# SEPTIN7 Septin-7, Homo sapiens (entries 1 to 272 of 1361)

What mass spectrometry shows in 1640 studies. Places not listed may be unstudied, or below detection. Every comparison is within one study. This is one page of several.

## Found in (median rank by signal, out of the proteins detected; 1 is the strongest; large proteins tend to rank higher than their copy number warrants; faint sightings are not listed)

prefrontal cortex [no. 75 of 5000 (2 studies, 67 to 83)]
olfactory bulb [no. 64 of 3000 (2 studies, 58 to 71)]
dorsolateral prefrontal cortex [no. 66 of 2800 (1 study)]
TIG-3 cells [no. 100 of 6700 (1 study)]
glioblastoma tumor [no. 72 of 3100 (1 study)]
brainstem [no. 85 of 4000 (1 study)]
hippocampus [no. 90 of 4100 (3 studies, 73 to 150)]
amygdala [no. 63 of 1700 (1 study)]
LGG275 astrocytoma cells [no. 110 of 5300 (1 study)]
differentiated neural progenitor cells [no. 120 of 5900 (1 study)]
hippocampal graft (Homo sapiens with Mus musculus) [no. 140 of 7600 (1 study)]
dentate gyrus [no. 120 of 4900 (1 study)]
memory T cells [no. 140 of 5500 (1 study)]
brain [no. 120 of 3800 (5 studies, 110 to 160)]
high-grade glioma [no. 120 of 3500 (2 studies, 85 to 150)]
Ewing sarcoma cells [no. 170 of 7300 (1 study)]
frontal cortex [no. 120 of 3500 (6 studies, 79 to 210)]
cerebral cortex [no. 140 of 4600 (6 studies, 78 to 330)]
premotor cortex [no. 130 of 3700 (1 study)]
cultured breast cell line [no. 180 of 6900 (1 study)]
mammary xenograft tumor (Homo sapiens with Mus musculus) [no. 190 of 8100 (1 study)]
HK-2 cells (Homo sapiens with Severe acute respiratory syndrome coronavirus 2) [no. 140 of 4300 (1 study)]
HLE-B3 cells [no. 150 of 4600 (1 study)]
temporal cortex [no. 150 of 4800 (2 studies, 130 to 170)]
naive T cells [no. 160 of 5400 (1 study)]
entorhinal cortex [no. 160 of 4800 (1 study)]
iPSC-derived astrocytes (Homo sapiens with JC polyomavirus) [no. 200 of 7600 (1 study)]
HFE145 cells [no. 120 of 2400 (1 study)]
middle temporal gyrus [no. 140 of 3200 (1 study)]
bone marrow-derived mesenchymal stromal cells [no. 63 of 650 (1 study)]
lentoid bodies [no. 230 of 8700 (1 study)]
MKN45 cells [no. 120 of 2400 (1 study)]
CD34+ hematopoietic stem/progenitor cells [no. 210 of 7000 (1 study)]
sensorimotor cortex [no. 140 of 3200 (1 study)]
MD55A3 cells [no. 220 of 7700 (1 study)]
occipital cortex [no. 160 of 3800 (1 study)]
motor cortex [no. 140 of 3000 (1 study)]
cerebellum [no. 160 of 3700 (5 studies, 62 to 180)]
white matter [no. 120 of 2000 (6 studies, 71 to 180)]
SK-N-SH cells (Homo sapiens with Severe acute respiratory syndrome coronavirus 2) [no. 180 of 4600 (1 study)]
choroid plexus organoids [no. 210 of 6300 (1 study)]
CD4+CCR6+ T cells [no. 190 of 5000 (1 study)]
MEL202 R625G-DEG cells [no. 240 of 7900 (1 study)]
lymphoma cell lines [no. 260 of 9100 (1 study)]
coronary artery smooth muscle cells [no. 170 of 3800 (1 study)]
temporal lobe [no. 170 of 3800 (1 study)]
PANC-1 and stellate cell co-culture [no. 130 of 2200 (1 study)]
substantia nigra [no. 160 of 3200 (4 studies, 110 to 410)]
brown adipocytes [no. 160 of 3100 (1 study)]
parietal cortex [no. 170 of 3700 (1 study)]
iPSC-derived neural cells [no. 260 of 8300 (1 study)]
ARPE-19 cells [no. 230 of 6600 (2 studies, 220 to 240)]
blood platelets [no. 150 of 2600 (4 studies, 120 to 230)]
cancer-associated fibroblasts [no. 240 of 6700 (2 studies, 200 to 270)]
iPSC-derived neuronal cells [no. 250 of 7600 (1 study)]
HFFF-TERT fibroblasts (Homo sapiens with human cytomegalovirus) [no. 220 of 5800 (1 study)]
dental pulp stem cells [no. 190 of 4400 (1 study)]
medulla oblongata [no. 160 of 2900 (1 study)]
HFFF2 cells [no. 250 of 6700 (1 study)]
epithelial cells [no. 160 of 2900 (1 study)]
myoblasts [no. 160 of 2700 (2 studies, 89 to 220)]
hepatic stellate cells [no. 250 of 6400 (1 study)]
metastatic pancreatic ductal adenocarcinoma tumor [no. 260 of 7000 (1 study)]
medulloblastoma [no. 270 of 7700 (2 studies, 260 to 280)]
iris [no. 160 of 2800 (1 study)]
AC16 cells (Homo sapiens with Severe acute respiratory syndrome coronavirus 2) [no. 210 of 4400 (1 study)]
SU-DIPGXIII cells [no. 160 of 2600 (1 study)]
conventional CD4+ T cells [no. 170 of 3000 (1 study)]
kidney tubular epithelial cells [no. 310 of 9200 (1 study)]
low-grade serous ovarian carcinoma cell lines [no. 240 of 5500 (1 study)]
medulloblastoma tumor [no. 300 of 8300 (1 study)]
NT2-D1 cells [no. 230 of 4800 (1 study)]
midbrain organoids [no. 220 of 4400 (2 studies, 160 to 270)]
endothelial cells [no. 220 of 4300 (1 study)]
placental villi [no. 190 of 3200 (1 study)]
NLF cells [no. 200 of 3600 (1 study)]
H226 cells [no. 190 of 3100 (1 study)]
CD3+ T cells [no. 190 of 3100 (1 study)]
Tig120 fibroblasts [no. 200 of 3500 (1 study)]
pluripotent stem cell-derived neurons [no. 220 of 4100 (1 study)]
RD cells (Homo sapiens with Enterovirus A71) [no. 180 of 2600 (1 study)]
iPSC-derived endothelial cells [no. 280 of 6700 (1 study)]
thymus [no. 190 of 3100 (1 study)]
K029A cells [no. 280 of 6600 (1 study)]
telencephalic organoids [no. 270 of 5900 (1 study)]
KCNR cells [no. 330 of 8700 (1 study)]
GSC456 glioblastoma stem cells [no. 300 of 7000 (1 study)]
naive B cells [no. 150 of 1800 (1 study)]
synovial membrane [no. 300 of 7000 (1 study)]
NUGC-4 cells [no. 170 of 2300 (1 study)]
KBM-7 cells [no. 310 of 7500 (1 study)]
induced neurons [no. 280 of 5900 (5 studies, 14 to 640)]
mesenchymal stem cells [no. 250 of 4800 (4 studies, 160 to 740)]
platelets [no. 200 of 3100 (7 studies, 150 to 350)]
cerebral organoids [no. 270 of 5400 (9 studies, middle half 240 to 340)]
mesangial cells [no. 310 of 6800 (1 study)]
regulatory T cells [no. 210 of 3100 (1 study)]
neural stem cells [no. 340 of 8400 (2 studies, 240 to 440)]
pancreatic tumor [no. 340 of 8200 (2 studies, 120 to 550)]
patient-derived glioblastoma cells [no. 240 of 4100 (1 study)]
cardiac fibroblasts [no. 210 of 3200 (2 studies, 120 to 300)]
SK-N-SH cells [no. 220 of 3300 (1 study)]
CD4+ T cells [no. 270 of 5200 (4 studies, 160 to 2600)]
myoblasts (Homo sapiens with Zika virus) [no. 220 of 3300 (1 study)]
embryoid bodies [no. 320 of 7200 (1 study)]
mitral valve [no. 210 of 3000 (1 study)]
dermal fibroblasts [no. 280 of 5300 (10 studies, middle half 210 to 380)]
mature monocyte-derived dendritic cells (Homo sapiens with human herpesvirus 2) [no. 240 of 3800 (1 study)]
placental villi (Homo sapiens with Zika virus) [no. 220 of 3200 (1 study)]
internal thoracic artery endothelial cells [no. 210 of 3000 (1 study)]
osteoblasts [no. 330 of 7100 (1 study)]
frontal lobe [no. 210 of 3000 (1 study)]
retinal pigment epithelium [no. 330 of 7100 (1 study)]
UPMM3 cells [no. 220 of 3200 (1 study)]
skin-derived mast cells [no. 250 of 4100 (1 study)]
ventricular zone [no. 200 of 2600 (1 study)]
liver sinusoidal endothelial cells [no. 330 of 6800 (1 study)]
SGBS preadipocytes [no. 210 of 2600 (1 study)]
SCaBER cells [no. 300 of 5400 (1 study)]
NCI-H1650 cells [no. 240 of 3300 (1 study)]
fibroblasts (Homo sapiens with Murine respirovirus) [no. 350 of 7300 (1 study)]
meibomian gland carcinoma cells [no. 250 of 3800 (1 study)]
vestibular schwannoma [no. 95 of 530 (1 study)]
SK-N-SH cells (Homo sapiens with Japanese encephalitis virus) [no. 230 of 3200 (1 study)]
HMy2.C1R cells [no. 360 of 7700 (1 study)]
luminal progenitor cells [no. 320 of 5800 (1 study)]
adipose tissue mast cells [no. 230 of 3000 (1 study)]
fibroblasts [no. 320 of 5700 (6 studies, 240 to 370)]
Mast97 cells [no. 400 of 8700 (1 study)]
peripheral blood mononuclear cells [no. 330 of 5900 (5 studies, 200 to 660)]
iPSC-derived midbrain dopaminergic neurons [no. 350 of 6800 (2 studies, 240 to 460)]
BT40 cells [no. 290 of 4600 (1 study)]
synovial fibroblasts [no. 240 of 3200 (2 studies, 200 to 280)]
glioblastoma [no. 240 of 3200 (7 studies, 69 to 500)]
HFFF-TERT fibroblasts [no. 350 of 6900 (2 studies, 340 to 360)]
thoracic aorta [no. 350 of 6800 (1 study)]
umbilical cord blood [no. 200 of 2200 (1 study)]
Hs68 cells [no. 150 of 1200 (1 study)]
ERα-CALUX cells [no. 300 of 4700 (1 study)]
paraganglioma [no. 260 of 3500 (1 study)]
SNU-C5 cells [no. 390 of 8000 (1 study)]
CaOV3 cells [no. 310 of 5000 (1 study)]
neural stem cell spheroids [no. 230 of 2600 (1 study)]
RCC4 cells [no. 350 of 6300 (1 study)]
MAST109 cells [no. 410 of 8700 (1 study)]
cortical organoids [no. 310 of 4800 (5 studies, 130 to 340)]
SNU-C5 cells (Homo sapiens with Escherichia coli) [no. 420 of 9100 (1 study)]
skeletal muscle myotubes [no. 260 of 3400 (2 studies, 240 to 280)]
podocytes [no. 230 of 2700 (2 studies, 160 to 300)]
iPSC-derived neurons [no. 360 of 6800 (6 studies, 210 to 620)]
retina [no. 280 of 4100 (2 studies, 270 to 300)]
myotubes [no. 220 of 2500 (3 studies, 81 to 360)]
placenta barrier model [no. 370 of 7000 (1 study)]
SK-N-SH cells (Homo sapiens with West Nile virus) [no. 250 of 3200 (1 study)]
MRC-5 cells (Homo sapiens with Simian adenovirus Y25 with Severe acute respiratory syndrome coronavirus 2) [no. 350 of 5900 (1 study)]
WI-38 cells [no. 230 of 2500 (1 study)]
SEM cells [no. 410 of 8100 (1 study)]
UPMD2 cells [no. 260 of 3200 (1 study)]
right atrium [no. 330 of 5200 (1 study)]
dermal lymphatic endothelial cells [no. 310 of 4600 (1 study)]
SH-SY5Y cells [no. 390 of 7100 (15 studies, middle half 280 to 470)]
skin fibroblasts [no. 290 of 4100 (9 studies, middle half 210 to 400)]
tonsil [no. 280 of 3600 (2 studies, 250 to 300)]
WM239A cells [no. 390 of 7200 (1 study)]
cartilage chondrocytes [no. 260 of 3100 (1 study)]
glomerulus [no. 180 of 1400 (5 studies, 150 to 380)]
double-positive cells [no. 350 of 5800 (1 study)]
cancer cell lines [no. 390 of 6900 (2 studies, 230 to 540)]
KG-1a cells [no. 360 of 6000 (1 study)]
testicular peritubular cells [no. 240 of 2600 (2 studies, 190 to 280)]
SK-N-BE(2)-C cells [no. 320 of 4700 (1 study)]
Jurkat cells [no. 360 of 5900 (18 studies, middle half 290 to 520)]
pericytes [no. 380 of 6500 (1 study)]
skin organoid epidermis [no. 400 of 7100 (1 study)]
H9 embryonic stem cells [no. 320 of 4600 (1 study)]
valve interstitial cells [no. 410 of 7600 (1 study)]
teratoma [no. 280 of 3400 (1 study)]
Calu-3 cells (Homo sapiens with Severe acute respiratory syndrome coronavirus 2) [no. 410 of 7400 (4 studies, 330 to 750)]
UPMM2 cells [no. 260 of 3000 (1 study)]
colon submucosa/wall [no. 260 of 3000 (1 study)]
HFFF-TERT fibroblasts (Homo sapiens with Vaccinia virus) [no. 400 of 6900 (2 studies, 380 to 420)]
Panc-1 cells [no. 360 of 5600 (8 studies, middle half 310 to 510)]
stem cell-derived cardiomyocyte aggregates [no. 300 of 4000 (1 study)]
KGN cells [no. 310 of 4100 (3 studies, 210 to 440)]
MDA-MB-468 cells [no. 380 of 6200 (4 studies, 320 to 980)]
adrenal gland [no. 380 of 6300 (3 studies, 320 to 450)]
monocyte-derived mature dendritic cells (Homo sapiens with Human alphaherpesvirus 2) [no. 300 of 3900 (1 study)]
JeKo-1 cells [no. 360 of 5500 (1 study)]
RD cells [no. 430 of 7700 (2 studies, 390 to 470)]
hESC-derived organoids [no. 420 of 7200 (1 study)]
HFF-1 cells [no. 340 of 4700 (4 studies, 310 to 410)]
cytotrophoblast progenitor cells [no. 270 of 2900 (1 study)]
MRC-5 cells [no. 290 of 3500 (3 studies, 210 to 340)]
iPSC-derived cardiomyocytes [no. 340 of 4600 (8 studies, middle half 300 to 370)]
SK-N-BE(2) cells [no. 400 of 6600 (2 studies, 220 to 580)]
foreskin fibroblasts [no. 270 of 3000 (3 studies, 220 to 280)]
induced regulatory T cells [no. 300 of 3500 (1 study)]
GAMG cells [no. 420 of 7000 (2 studies, 360 to 480)]
T2 cells [no. 340 of 4700 (1 study)]
KM12L4a cells [no. 380 of 5600 (1 study)]
neurons [no. 390 of 5800 (1 study)]
PNT1A cells [no. 370 of 5300 (1 study)]
skin mast cells [no. 280 of 2900 (1 study)]
BLM cells [no. 450 of 7700 (1 study)]
neural progenitor cells [no. 390 of 5700 (5 studies, 260 to 620)]
BxPC-3 cells [no. 300 of 3300 (3 studies, 290 to 450)]
chronic lymphocytic leukemia cells [no. 320 of 3800 (3 studies, 160 to 400)]
induced hepatocytes [no. 400 of 5900 (1 study)]
KG-1 cells [no. 400 of 6000 (1 study)]
microglia [no. 440 of 7200 (1 study)]
iPSC-derived cardiac cells [no. 430 of 6800 (1 study)]
bone marrow stromal cells [no. 280 of 2800 (2 studies, 130 to 420)]
Merkel cell carcinoma xenograft tumor (Homo sapiens with Mus musculus) [no. 540 of 11000 (1 study)]
lung endothelial cells [no. 480 of 8500 (1 study)]
monocyte-derived mature dendritic cells [no. 330 of 3900 (1 study)]
HUVEC-CS cells [no. 400 of 5900 (1 study)]
kidney endothelial cells [no. 480 of 8500 (1 study)]
liver metastasis [no. 440 of 7000 (1 study)]
ME-1 cells [no. 400 of 5800 (1 study)]
lung adenocarcinoma cells [no. 450 of 7100 (2 studies, 400 to 490)]
HFF-1 cells (Homo sapiens with Monkeypox virus) [no. 290 of 3000 (1 study)]
CHLA-266 cells [no. 280 of 2700 (1 study)]
iPSC-derived myoblasts [no. 400 of 5700 (1 study)]
testis [no. 330 of 3900 (2 studies, 250 to 420)]
cardiac endothelial cells [no. 490 of 8400 (1 study)]
mobilized peripheral blood CD34+ cells [no. 490 of 8300 (1 study)]
iPSC-derived podocytes [no. 310 of 3400 (1 study)]
OMM2.5 cells [no. 310 of 3400 (1 study)]
1BR3-hTERT cells [no. 460 of 7400 (1 study)]
MCF7 and T47D cells [no. 460 of 7400 (1 study)]
BE(2)-C cells [no. 400 of 5400 (2 studies, 310 to 490)]
blood outgrowth endothelial cells [no. 500 of 8300 (1 study)]
HCA2 fibroblasts [no. 240 of 2000 (1 study)]
hTERT RPE-1 cells [no. 460 of 7100 (3 studies, 400 to 460)]
C-28/I2 cells [no. 340 of 3800 (1 study)]
LX-2 cells [no. 470 of 7300 (2 studies, 370 to 560)]
Ewing sarcoma xenograft tumors (Homo sapiens with Mus musculus) [no. 410 of 5600 (1 study)]
A-498 cells [no. 470 of 7400 (1 study)]
hepatic progenitor cells [no. 320 of 3400 (1 study)]
OE19 cells [no. 320 of 3200 (1 study)]
brain endothelial cells [no. 510 of 8500 (1 study)]
iPSC-derived midbrain progenitor cells [no. 450 of 6700 (1 study)]
cortical plate [no. 280 of 2600 (1 study)]
brain organoids (Homo sapiens with Oropouche virus) [no. 400 of 5200 (1 study)]
IGROV1 cells [no. 400 of 5200 (1 study)]
coronary artery endothelial cells [no. 350 of 3900 (4 studies, 230 to 580)]
iPSC-derived astrocytes [no. 460 of 6800 (4 studies, 260 to 1100)]
gingival fibroblasts (Homo sapiens with Human alphaherpesvirus 1) [no. 400 of 5200 (1 study)]
endothelial colony forming cells [no. 510 of 8300 (1 study)]
astrocytes (Homo sapiens with Severe acute respiratory syndrome coronavirus 2) [no. 420 of 5600 (1 study)]
liver endothelial cells [no. 520 of 8400 (1 study)]
aortic endothelial cells [no. 440 of 6100 (2 studies, 370 to 510)]
SCC13 cells [no. 370 of 4400 (1 study)]
H4 cells [no. 400 of 5100 (1 study)]
HT-1080 cells [no. 400 of 5000 (5 studies, 200 to 760)]
glomeruli [no. 330 of 3400 (2 studies, 150 to 520)]
MOLT-4 cells [no. 430 of 5600 (2 studies, 340 to 510)]
KYSE-270 cells [no. 520 of 8300 (1 study)]
BT-20 cells [no. 450 of 6000 (2 studies, 420 to 470)]
HFF-1 cells (Homo sapiens with Human betaherpesvirus 5) [no. 410 of 5100 (1 study)]
92-1 cells [no. 310 of 2900 (1 study)]
HEK293A cells [no. 380 of 4400 (1 study)]
HUVEC [no. 450 of 6000 (7 studies, 330 to 570)]
colon mucosa [no. 380 of 4200 (3 studies, 330 to 550)]
BJ fibroblasts [no. 290 of 2500 (1 study)]
limbal epithelial stem cells [no. 370 of 4100 (1 study)]
cardiac organoids [no. 420 of 5200 (2 studies, 360 to 490)]
urinary bladder [no. 320 of 3100 (2 studies, 290 to 360)]
OV81.2 cells [no. 500 of 7200 (1 study)]
astrocytes (Homo sapiens with Human immunodeficiency virus 1 with Severe acute respiratory syndrome coronavirus 2) [no. 440 of 5600 (1 study)]
lung tumor [no. 410 of 4700 (5 studies, 240 to 570)]
hepatocyte-like cells [no. 340 of 3300 (1 study)]